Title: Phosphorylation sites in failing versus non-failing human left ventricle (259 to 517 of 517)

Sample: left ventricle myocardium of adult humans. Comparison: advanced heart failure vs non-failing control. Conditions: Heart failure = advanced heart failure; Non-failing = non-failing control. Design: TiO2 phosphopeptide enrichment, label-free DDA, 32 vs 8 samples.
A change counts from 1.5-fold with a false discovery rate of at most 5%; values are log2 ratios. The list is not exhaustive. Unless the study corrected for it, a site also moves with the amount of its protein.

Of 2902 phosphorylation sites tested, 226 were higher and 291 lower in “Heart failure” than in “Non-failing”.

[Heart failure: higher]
- DNM1L S616, Dynamin-1-like protein [O00429] [+0.9, 32/32 agree]
- XIRP2 S2873, Xin actin-binding repeat-containing protein 2 [A4UGR9] [+0.9, 28/30 agree]
- MAP1B S1852, Microtubule-associated protein 1B [P46821] [+0.9, 30/30 agree]
- NEXN S243, Nexilin [Q0ZGT2] [+0.9, 29/31 agree]
- TJP1 S1617, Tight junction protein 1 [Q07157] [+0.9, 32/32 agree]
- SPTB S1226, Spectrin beta chain, erythrocytic [P11277] [+0.9, 30/31 agree]
- LIMA1 S362, LIM domain and actin-binding protein 1 [Q9UHB6] [+0.9, 31/31 agree]
- TCEAL3 S65, Transcription elongation factor A protein-like 3 [Q969E4] [+0.9, 32/32 agree]
- TXLNA S515, Alpha-taxilin [P40222] [+0.9, 21/21 agree]
- XIRP1 S529, Xin actin-binding repeat-containing protein 1 [Q702N8] [+0.9, 29/32 agree]
- BABAM1 S8, BRISC and BRCA1-A complex member 1 [Q9NWV8] [+0.9, 27/27 agree]
- SORBS2 S844, Sorbin and SH3 domain-containing protein 2 [O94875] [+0.9, 26/28 agree]
- NACA S585, Nascent polypeptide-associated complex subunit alpha, muscle-specific form [E9PAV3] [+0.9, 30/31 agree]
- ZC3H18 S842, Zinc finger CCCH domain-containing protein 18 [Q86VM9] [+0.9, 30/31 agree]
- LMO7 S1586, LIM domain only protein 7 [Q8WWI1] [+0.9, 29/29 agree]
- MYH11 S1954, Myosin-11 [P35749] [+0.9, 32/32 agree]
- GOLGA4 S71, Golgin subfamily A member 4 [Q13439] [+0.9, 31/32 agree]
- SYNPO2 S604, Synaptopodin-2 [Q9UMS6] [+0.9, 30/32 agree]
- TTN S265, Titin [Q8WZ42] [+0.9, 30/32 agree]
- IRF2BP2 S360, Interferon regulatory factor 2-binding protein 2 [Q7Z5L9] [+0.8, 31/31 agree]
- ACTN2 S433, Alpha-actinin-2 [P35609] [+0.8, 30/32 agree]
- MAP1A S2106, Microtubule-associated protein 1A [P78559] [+0.8, 18/22 agree]
- C1orf21 S95, Uncharacterized protein C1orf21 [Q9H246] [+0.8, 28/28 agree]
- SYNPO2 S226, Synaptopodin-2 [Q9UMS6] [+0.8, 25/26 agree]
- PRPF38A S209, Pre-mRNA-splicing factor 38A [Q8NAV1] [+0.8, 19/20 agree]
- SYNPO2L T721, Synaptopodin 2-like protein [Q9H987] [+0.8, 29/32 agree]
- HIC1 S248, Hypermethylated in cancer 1 protein [Q14526] [+0.8, 21/21 agree]
- SORBS1 S1034, Sorbin and SH3 domain-containing protein 1 [Q9BX66] [+0.8, 25/29 agree]
- BAG3 S377, BAG family molecular chaperone regulator 3 [O95817] [+0.8, 27/32 agree]
- PLXDC2 S506, Plexin domain-containing protein 2 [Q6UX71] [+0.8, 31/32 agree]
- TLN2 T2041, Talin-2 [Q9Y4G6] [+0.8, 25/25 agree]
- SPEG S526, Striated muscle preferentially expressed protein kinase [Q15772] [+0.8, 17/20 agree]
- TOMM22 S15, Mitochondrial import receptor subunit TOM22 homolog [Q9NS69] [+0.8, 29/30 agree]
- TMPO T74, Lamina-associated polypeptide 2, isoform alpha [P42166] [+0.8, 32/32 agree]
- AHNAK S93, Neuroblast differentiation-associated protein AHNAK [Q09666] [+0.8, 30/32 agree]
- TCEA1 S100, Transcription elongation factor A protein 1 [P23193] [+0.8, 31/32 agree]
- CSRP3 S95, Cysteine and glycine-rich protein 3 [P50461] [+0.8, 31/32 agree]
- PXN S85, Paxillin [P49023] [+0.8, 16/16 agree]
- KNG1 S332, Kininogen-1 [P01042] [+0.8, 26/30 agree]
- TGFB1I1 S194, Transforming growth factor beta-1-induced transcript 1 protein [O43294] [+0.8, 23/23 agree]
- TGFB1I1 S137, Transforming growth factor beta-1-induced transcript 1 protein [O43294] [+0.8, 30/32 agree]
- FNBP1L S295, Formin-binding protein 1-like [Q5T0N5] [+0.8, 30/31 agree]
- PRKAB1 S108, 5'-AMP-activated protein kinase subunit beta-1 [Q9Y478] [+0.7, 29/31 agree]
- MYOM3 S349, Myomesin-3 [Q5VTT5] [+0.7, 30/32 agree]
- SLC12A7 T30, Solute carrier family 12 member 7 [Q9Y666] [+0.7, 28/29 agree]
- TRA2B T201, Transformer-2 protein homolog beta [P62995] [+0.7, 31/32 agree]
- SZRD1 S107, SUZ RNA-binding domain-containing [Q7Z422] [+0.7, 28/32 agree]
- TRAPPC12 S184, Trafficking protein particle complex subunit 12 [Q8WVT3] [+0.7, 22/22 agree]
- HSPB1 S82, Heat shock protein beta-1 [P04792] [+0.7, 30/32 agree]
- PEAK1 S1036, Inactive tyrosine-protein kinase PEAK1 [Q9H792] [+0.7, 26/26 agree]
- NACA S1623, Nascent polypeptide-associated complex subunit alpha, muscle-specific form [E9PAV3] [+0.7, 30/32 agree]
- FN1 S2475, Fibronectin [P02751] [+0.7, 28/29 agree]
- REM1 S18, GTP-binding protein REM 1 [O75628] [+0.7, 18/18 agree]
- PNN S66, Pinin [Q9H307] [+0.7, 27/30 agree]
- SPEG S2284, Striated muscle preferentially expressed protein kinase [Q15772] [+0.7, 31/32 agree]
- LMOD2 S392, Leiomodin-2 [Q6P5Q4] [+0.7, 30/32 agree]
- AHNAK S570, Neuroblast differentiation-associated protein AHNAK [Q09666] [+0.7, 27/28 agree]
- SORBS1 S350, Sorbin and SH3 domain-containing protein 1 [Q9BX66] [+0.7, 31/32 agree]
- SNTB2 S95, Beta-2-syntrophin [Q13425] [+0.7, 29/32 agree]
- IRF2BP1 S453, Interferon regulatory factor 2-binding protein 1 [Q8IU81] [+0.7, 28/30 agree]
- AHNAK S332, Neuroblast differentiation-associated protein AHNAK [Q09666] [+0.7, 29/31 agree]
- LDB3 S243, LIM domain-binding protein 3 [O75112] [+0.7, 28/31 agree]
- LMNA S636, Prelamin-A/C [P02545] [+0.7, 29/32 agree]
- SORBS2 S278, Sorbin and SH3 domain-containing protein 2 [O94875] [+0.7, 31/32 agree]
- STYXL2 S1054, Serine/threonine/tyrosine-interacting-like protein 2 [Q5VZP5] [+0.7, 23/26 agree]
- LASP1 S146, LIM and SH3 domain protein 1 [Q14847] [+0.7, 32/32 agree]
- NUMA1 S1757, Nuclear mitotic apparatus protein 1 [Q14980] [+0.7, 31/32 agree]
- TGFB1I1 S143, Transforming growth factor beta-1-induced transcript 1 protein [O43294] [+0.7, 29/32 agree]
- ADD1 S358, Alpha-adducin [P35611] [+0.7, 32/32 agree]
- LMO7 S867, LIM domain only protein 7 [Q8WWI1] [+0.7, 28/32 agree]
- SLC9A1 S785, Sodium/hydrogen exchanger 1 [P19634] [+0.7, 27/27 agree]
- MTDH S298, Protein LYRIC [Q86UE4] [+0.7, 28/32 agree]
- XIRP1 S684, Xin actin-binding repeat-containing protein 1 [Q702N8] [+0.7, 31/32 agree]
- SRRM2 S322, Serine/arginine repetitive matrix protein 2 [Q9UQ35] [+0.7, 26/26 agree]
- SGTA T81, Small glutamine-rich tetratricopeptide repeat-containing protein alpha [O43765] [+0.6, 29/32 agree]
- BCLAF1 S177, Bcl-2-associated transcription factor 1 [Q9NYF8] [+0.6, 31/32 agree]
- MICAL3 S1649, [F-actin]-monooxygenase MICAL3 [Q7RTP6] [+0.6, 31/32 agree]
- CTNNA3 S197, Catenin alpha-3 [Q9UI47] [+0.6, 31/32 agree]
- HNRNPA1 S6, Heterogeneous nuclear ribonucleoprotein A1 [P09651] [+0.6, 31/32 agree]
- WDR44 S561, WD repeat-containing protein 44 [Q5JSH3] [+0.6, 30/32 agree]
- TLN1 S2040, Talin-1 [Q9Y490] [+0.6, 27/32 agree]
- MYLK S1773, Myosin light chain kinase, smooth muscle [Q15746] [+0.6, 26/31 agree]
- ADCY6 S576, Adenylate cyclase type 6 [O43306] [+0.6, 24/26 agree]
- TRA2A T202, Transformer-2 protein homolog alpha [Q13595] [+0.6, 29/31 agree]
- SRRM1 S597, Serine/arginine repetitive matrix protein 1 [Q8IYB3] [+0.6, 29/32 agree]
- PA2G4 S2, Proliferation-associated protein 2G4 [Q9UQ80] [+0.6, 30/32 agree]
- TGFB1I1 T33, Transforming growth factor beta-1-induced transcript 1 protein [O43294] [+0.6, 23/25 agree]
- ARFGEF1 T891 and/or T894, Brefeldin A-inhibited guanine nucleotide-exchange protein 1 [Q9Y6D6] [+0.6, 25/25 agree]
- KIF15 S646, Kinesin-like protein KIF15 [Q9NS87] [+0.6, 28/30 agree]
- MARCKS S170, Myristoylated alanine-rich C-kinase substrate [P29966] [+0.6, 29/32 agree]
- MAP4 T521, Microtubule-associated protein 4 [P27816] [+0.6, 31/32 agree]
- CCDC141 S1316, Coiled-coil domain-containing protein 141 [Q6ZP82] [+0.6, 24/26 agree]
- AKAP6 S1655, A-kinase anchor protein 6 [Q13023] [+0.6, 32/32 agree]
- CMYA5 S2579, Cardiomyopathy-associated protein 5 [Q8N3K9] [+0.6, 25/32 agree]
- ABLIM2 S364, Actin-binding LIM protein 2 [Q6H8Q1] [+0.6, 29/31 agree]

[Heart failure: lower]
- SLC25A4 S7, ADP/ATP translocase 1 [P12235] [-1.1, 28/28 agree]
- PPP1R13L S292, RelA-associated inhibitor [Q8WUF5] [-1.1, 26/26 agree]
- TTN S33056, Titin [Q8WZ42] [-1.1, 29/32 agree]
- ITSN2 S884, Intersectin-2 [Q9NZM3] [-1.1, 8/8 agree]
- CAST S575, Calpastatin [P20810] [-1.1, 17/19 agree]
- EMD S171, Emerin [P50402] [-1.1, 25/27 agree]
- GJA1 S368, Gap junction alpha-1 protein [P17302] [-1.1, 25/25 agree]
- KANK3 S177, KN motif and ankyrin repeat domain-containing protein 3 [Q6NY19] [-1.1, 16/16 agree]
- TTN S3776, Titin [Q8WZ42] [-1.1, 27/27 agree]
- ATP2A2 S663, Sarcoplasmic/endoplasmic reticulum calcium ATPase 2 [P16615] [-1.1, 31/32 agree]
- PLA2G4C S337, Cytosolic phospholipase A2 gamma [Q9UP65] [-1.1, 9/9 agree]
- CD163 S1084, Scavenger receptor cysteine-rich type 1 protein M130 [Q86VB7] [-1.1, 11/12 agree]
- TPPP S160, Tubulin polymerization-promoting protein [O94811] [-1.1, 28/30 agree]
- PPP1R13L S395, RelA-associated inhibitor [Q8WUF5] [-1.1, 4/4 agree]
- PPP1R1A S67, Protein phosphatase 1 regulatory subunit 1A [Q13522] [-1.1, 20/23 agree]
- SCYL2 S677, SCY1-like protein 2 [Q6P3W7] [-1.1, 28/29 agree]
- NRAP S152, Nebulin-related-anchoring protein [Q86VF7] [-1.1, 30/32 agree]
- NEBL S388, Nebulette [O76041] [-1.1, 26/26 agree]
- ABLIM1 S655, Actin-binding LIM protein 1 [O14639] [-1.1, 32/32 agree]
- PHKB S27, Phosphorylase b kinase regulatory subunit beta [Q93100] [-1.1, 30/32 agree]
- GJA1 S325, Gap junction alpha-1 protein [P17302] [-1.0, 28/28 agree]
- SPHKAP S1082, A-kinase anchor protein SPHKAP [Q2M3C7] [-1.0, 22/22 agree]
- ANK3 S4350, Ankyrin-3 [Q12955] [-1.0, 21/22 agree]
- EIF4EBP2 T46, Eukaryotic translation initiation factor 4E-binding protein 2 [Q13542] [-1.0, 12/13 agree]
- TTN S33053, Titin [Q8WZ42] [-1.0, 30/32 agree]
- CKMT2 S343, Creatine kinase S-type, mitochondrial [P17540] [-1.0, 21/21 agree]
- LMO7 S751, LIM domain only protein 7 [Q8WWI1] [-1.0, 16/17 agree]
- ARPP19 S108, cAMP-regulated phosphoprotein 19 [P56211] [-1.0, 9/9 agree]
- MARK1 S423, Serine/threonine-protein kinase MARK1 [Q9P0L2] [-1.0, 5/5 agree]
- PLEKHA5 S855, Pleckstrin homology domain-containing family A member 5 [Q9HAU0] [-1.0, 26/31 agree]
- CKMT2 Y368, Creatine kinase S-type, mitochondrial [P17540] [-1.0, 23/24 agree]
- FUNDC2 S151, FUN14 domain-containing protein 2 [Q9BWH2] [-1.0, 10/11 agree]
- PLEC S1732, Plectin [Q15149] [-1.0, 30/32 agree]
- DNAJB6 S277, DnaJ homolog subfamily B member 6 [O75190] [-1.0, 25/32 agree]
- AKAP13 S1507, A-kinase anchor protein 13 [Q12802] [-1.0, 29/30 agree]
- BCKDHA S347, 2-oxoisovalerate dehydrogenase subunit alpha, mitochondrial [P12694] [-1.0, 29/32 agree]
- SPHKAP S1121, A-kinase anchor protein SPHKAP [Q2M3C7] [-1.0, 4/4 agree]
- PERM1 S156, PGC-1 and ERR-induced regulator in muscle protein 1 [Q5SV97] [-1.0, 31/32 agree]
- SMTN S729, Smoothelin [P53814] [-1.0, 26/27 agree]
- JUP S665, Junction plakoglobin [P14923] [-1.0, 31/32 agree]
- MAP7D1 S442, MAP7 domain-containing protein 1 [Q3KQU3] [-1.0, 25/28 agree]
- PRKAB2 S39, 5'-AMP-activated protein kinase subunit beta-2 [O43741] [-1.0, 27/28 agree]
- TTN S13042, Titin [Q8WZ42] [-1.0, 30/32 agree]
- CKM S332, Creatine kinase M-type [P06732] [-1.0, 25/30 agree]
- CCDC85C S246, Coiled-coil domain-containing protein 85C [A6NKD9] [-1.0, 8/8 agree]
- PRKAR2A S80, cAMP-dependent protein kinase type II-alpha regulatory subunit [P13861] [-1.0, 30/32 agree]
- MYOM1 S113, Myomesin-1 [P52179] [-1.0, 23/27 agree]
- CTNNB1 S552, Catenin beta-1 [P35222] [-1.0, 29/32 agree]
- PROB1 S392 and/or S394, Proline-rich basic protein 1 [E7EW31] [-1.0, 15/15 agree]
- SLC20A2 S316, Sodium-dependent phosphate transporter 2 [Q08357] [-0.9, 24/25 agree]
- SORBS1 S665, Sorbin and SH3 domain-containing protein 1 [Q9BX66] [-0.9, 31/32 agree]
- ACACB S91, Acetyl-CoA carboxylase 2 [O00763] [-0.9, 27/28 agree]
- SPHKAP S815, A-kinase anchor protein SPHKAP [Q2M3C7] [-0.9, 30/32 agree]
- HRC S119, Sarcoplasmic reticulum histidine-rich calcium-binding protein [P23327] [-0.9, 29/32 agree]
- SYNM T1070, Synemin [O15061] [-0.9, 10/10 agree]
- CMYA5 S2377, Cardiomyopathy-associated protein 5 [Q8N3K9] [-0.9, 28/30 agree]
- NT5C2 T510, Cytosolic purine 5'-nucleotidase [P49902] [-0.9, 21/21 agree]
- CMYA5 S2479, Cardiomyopathy-associated protein 5 [Q8N3K9] [-0.9, 25/25 agree]
- IL17REL S323 and/or S324, Interleukin-17 receptor E-like protein [Q6ZVW7] [-0.9, 20/23 agree]
- MYH7 S1275, Myosin-7 [P12883] [-0.9, 30/30 agree]
- MAOA S383, Amine oxidase [flavin-containing] A [P21397] [-0.9, 30/30 agree]
- TPPP S18, Tubulin polymerization-promoting protein [O94811] [-0.9, 26/30 agree]
- NUP214 S1023, Nuclear pore complex protein Nup214 [P35658] [-0.9, 18/18 agree]
- MAPT S673, Microtubule-associated protein tau [P10636] [-0.9, 6/6 agree]
- MYBPC3 S212, Myosin-binding protein C, cardiac-type [Q14896] [-0.9, 22/25 agree]
- PRRC2C S1544, Protein PRRC2C [Q9Y520] [-0.9, 23/23 agree]
- PROB1 S426, Proline-rich basic protein 1 [E7EW31] [-0.9, 26/28 agree]
- GJA1 S364, Gap junction alpha-1 protein [P17302] [-0.9, 32/32 agree]
- MYBPC3 S708, Myosin-binding protein C, cardiac-type [Q14896] [-0.9, 32/32 agree]
- MYO18A S1974, Unconventional myosin-XVIIIa [Q92614] [-0.9, 29/32 agree]
- OSBPL11 S189, Oxysterol-binding protein-related protein 11 [Q9BXB4] [-0.9, 24/25 agree]
- CKM S372, Creatine kinase M-type [P06732] [-0.9, 31/32 agree]
- SORBS1 S949, Sorbin and SH3 domain-containing protein 1 [Q9BX66] [-0.9, 18/19 agree]
- TTN S2093, Titin [Q8WZ42] [-0.9, 15/15 agree]
- SPHKAP S1076, A-kinase anchor protein SPHKAP [Q2M3C7] [-0.9, 29/32 agree]
- PGK1 Y76, Phosphoglycerate kinase 1 [P00558] [-0.9, 8/9 agree]
- SMTNL2 S344, Smoothelin-like protein 2 [Q2TAL5] [-0.9, 24/29 agree]
- PPP1R13L S526, RelA-associated inhibitor [Q8WUF5] [-0.8, 32/32 agree]
- TPM1 S206, Tropomyosin alpha-1 chain [P09493] [-0.8, 30/30 agree]
- PRKAR2A S78, cAMP-dependent protein kinase type II-alpha regulatory subunit [P13861] [-0.8, 29/32 agree]
- GAPDH S333, Glyceraldehyde-3-phosphate dehydrogenase [P04406] [-0.8, 27/29 agree]
- TPM1 S252, Tropomyosin alpha-1 chain [P09493] [-0.8, 31/32 agree]
- DDX3X S90, ATP-dependent RNA helicase DDX3X [O00571] [-0.8, 23/24 agree]
- PHACTR1 S467, Phosphatase and actin regulator 1 [Q9C0D0] [-0.8, 16/16 agree]
- RCSD1 S116, CapZ-interacting protein [Q6JBY9] [-0.8, 17/17 agree]
- HRC S431, Sarcoplasmic reticulum histidine-rich calcium-binding protein [P23327] [-0.8, 32/32 agree]
- PFKM S377, ATP-dependent 6-phosphofructokinase, muscle type [P08237] [-0.8, 25/26 agree]
- MYH7 Y1308, Myosin-7 [P12883] [-0.8, 32/32 agree]
- VDAC2 S115, Non-selective voltage-gated ion channel VDAC2 [P45880] [-0.8, 30/30 agree]
- PDE7A S84, High affinity 3',5'-cyclic-AMP phosphodiesterase 7A [Q13946] [-0.8, 20/20 agree]
- TTN Y18998, Titin [Q8WZ42] [-0.8, 16/16 agree]
- MDH1 S111, Malate dehydrogenase, cytoplasmic [P40925] [-0.8, 24/24 agree]
- STARD13 S133, StAR-related lipid transfer protein 13 [Q9Y3M8] [-0.8, 13/13 agree]
- PROB1 S922, Proline-rich basic protein 1 [E7EW31] [-0.8, 12/13 agree]
- MYH7 S1519, Myosin-7 [P12883] [-0.8, 11/11 agree]
- TTN S33251, Titin [Q8WZ42] [-0.8, 30/31 agree]
- MYH7 S1102, Myosin-7 [P12883] [-0.8, 31/32 agree]
- CSDC2 S47, Cold shock domain-containing protein C2 [Q9Y534] [-0.8, 31/32 agree]
- DTD1 S197, D-aminoacyl-tRNA deacylase 1 [Q8TEA8] [-0.8, 26/26 agree]
- LARP1 S766, La-related protein 1 [Q6PKG0] [-0.8, 21/22 agree]
- PPP1R13L S134, RelA-associated inhibitor [Q8WUF5] [-0.8, 9/9 agree]
- CLASP1 S1091, CLIP-associating protein 1 [Q7Z460] [-0.8, 27/28 agree]
- TACC2 S2072, Transforming acidic coiled-coil-containing protein 2 [O95359] [-0.8, 29/32 agree]
- SCFD1 S303, Sec1 family domain-containing protein 1 [Q8WVM8] [-0.8, 14/15 agree]
- SMAP S17, Small acidic protein [O00193] [-0.8, 27/32 agree]
- PROB1 S452 and/or S454, Proline-rich basic protein 1 [E7EW31] [-0.8, 11/12 agree]
- AHNAK S5763, Neuroblast differentiation-associated protein AHNAK [Q09666] [-0.7, 28/32 agree]
- SH3KBP1 S587, SH3 domain-containing kinase-binding protein 1 [Q96B97] [-0.7, 29/32 agree]
- RCHY1 S257, RING finger and CHY zinc finger domain-containing protein 1 [Q96PM5] [-0.7, 26/29 agree]
- RBM20 S801, RNA-binding protein 20 [Q5T481] [-0.7, 30/31 agree]
- MYH7 S948, Myosin-7 [P12883] [-0.7, 26/31 agree]
- PLEC S4389, Plectin [Q15149] [-0.7, 18/19 agree]
- DENND4C S1184, DENN domain-containing protein 4C [Q5VZ89] [-0.7, 6/6 agree]
- ALDOA S36, Fructose-bisphosphate aldolase A [P04075] [-0.7, 24/28 agree]
- ARHGAP31 S595, Rho GTPase-activating protein 31 [Q2M1Z3] [-0.7, 27/27 agree]
- NEBL S539, Nebulette [O76041] [-0.7, 27/28 agree]
- CTNNA1 S641, Catenin alpha-1 [P35221] [-0.7, 29/32 agree]
- HRC S567, Sarcoplasmic reticulum histidine-rich calcium-binding protein [P23327] [-0.7, 27/32 agree]
- LEMD2 S499, LEM domain-containing protein 2 [Q8NC56] [-0.7, 19/20 agree]
- MYH7 Y1852, Myosin-7 [P12883] [-0.7, 28/30 agree]
- DSG2 S723, Desmoglein-2 [Q14126] [-0.7, 30/32 agree]
- ACIN1 S825, Apoptotic chromatin condensation inducer in the nucleus [Q9UKV3] [-0.7, 24/26 agree]
- TNNI3 S6, Troponin I, cardiac muscle [P19429] [-0.7, 29/32 agree]
- TNS1 S499, Tensin-1 [Q9HBL0] [-0.7, 25/26 agree]
- SIK3 S551, Serine/threonine-protein kinase SIK3 [Q9Y2K2] [-0.7, 24/25 agree]
- CARHSP1 S41, Calcium-regulated heat-stable protein 1 [Q9Y2V2] [-0.7, 27/31 agree]
- MLIP S146, Muscular LMNA-interacting protein [Q5VWP3] [-0.7, 28/32 agree]
- TTN S25951, Titin [Q8WZ42] [-0.7, 24/25 agree]
- PKP2 Y631, Plakophilin-2 [Q99959] [-0.7, 17/17 agree]
- TTN S33058, Titin [Q8WZ42] [-0.7, 28/32 agree]
- ARFGAP2 S432, ADP-ribosylation factor GTPase-activating protein 2 [Q8N6H7] [-0.7, 30/31 agree]
- EIF4G2 T508, Eukaryotic translation initiation factor 4 gamma 2 [P78344] [-0.7, 31/32 agree]
- GTF2F1 S433, General transcription factor IIF subunit 1 [P35269] [-0.7, 18/19 agree]
- TNS2 S455, Tensin-2 [Q63HR2] [-0.7, 26/27 agree]
- TTN S32984, Titin [Q8WZ42] [-0.7, 28/31 agree]
- RYR2 S2808, Ryanodine receptor 2 [Q92736] [-0.7, 31/32 agree]
- LIMCH1 S875, LIM and calponin homology domains-containing protein 1 [Q9UPQ0] [-0.7, 26/31 agree]
- PTPN12 S449, Tyrosine-protein phosphatase non-receptor type 12 [Q05209] [-0.7, 28/29 agree]
- SH3RF2 S649, E3 ubiquitin-protein ligase SH3RF2 [Q8TEC5] [-0.7, 29/32 agree]
- PROB1 S372, Proline-rich basic protein 1 [E7EW31] [-0.7, 30/31 agree]
- PPP1R3A S46, Protein phosphatase 1 regulatory subunit 3A [Q16821] [-0.7, 22/23 agree]
- PRKAR2A S99, cAMP-dependent protein kinase type II-alpha regulatory subunit [P13861] [-0.7, 32/32 agree]
- FILIP1 S827, Filamin-A-interacting protein 1 [Q7Z7B0] [-0.7, 16/16 agree]
- TRIP10 S351, Cdc42-interacting protein 4 [Q15642] [-0.7, 20/20 agree]
- XIRP1 S208, Xin actin-binding repeat-containing protein 1 [Q702N8] [-0.7, 30/32 agree]
- RIC8A T441, Chaperone Ric-8A [Q9NPQ8] [-0.7, 21/26 agree]
- SLC16A1 S467, Monocarboxylate transporter 1 [P53985] [-0.6, 24/24 agree]
- MYOZ2 T190, Myozenin-2 [Q9NPC6] [-0.6, 24/29 agree]
- ANK3 S1459, Ankyrin-3 [Q12955] [-0.6, 23/25 agree]
- EIF4G1 S1077, Eukaryotic translation initiation factor 4 gamma 1 [Q04637] [-0.6, 11/12 agree]
- OSBP S190, Oxysterol-binding protein 1 [P22059] [-0.6, 22/24 agree]
- PDAP1 S176, 28 kDa heat- and acid-stable phosphoprotein [Q13442] [-0.6, 18/20 agree]
- MYOZ2 S116, Myozenin-2 [Q9NPC6] [-0.6, 30/32 agree]
- AHNAK S1138, Neuroblast differentiation-associated protein AHNAK [Q09666] [-0.6, 28/31 agree]
- ABLIM1 S431, Actin-binding LIM protein 1 [O14639] [-0.6, 29/32 agree]
- SLC20A2 S259, Sodium-dependent phosphate transporter 2 [Q08357] [-0.6, 27/29 agree]
- MCRIP2 S82, MAPK regulated corepressor interacting protein 2 [Q9BUT9] [-0.6, 29/29 agree]
- MYCBP2 S2871, E3 ubiquitin-protein ligase MYCBP2 [O75592] [-0.6, 16/16 agree]
- MYH7 T1019, Myosin-7 [P12883] [-0.6, 29/32 agree]
- SUCLA2 S279, Succinate--CoA ligase [ADP-forming] subunit beta, mitochondrial [Q9P2R7] [-0.6, 29/32 agree]
- RYR2 S2814, Ryanodine receptor 2 [Q92736] [-0.6, 32/32 agree]
- SFXN4 S2, Sideroflexin-4 [Q6P4A7] [-0.6, 10/10 agree]
- TJP2 S244, Tight junction protein 2 [Q9UDY2] [-0.6, 29/32 agree]
- PPIP5K2 S38, Inositol hexakisphosphate and diphosphoinositol-pentakisphosphate kinase 2 [O43314] [-0.6, 30/31 agree]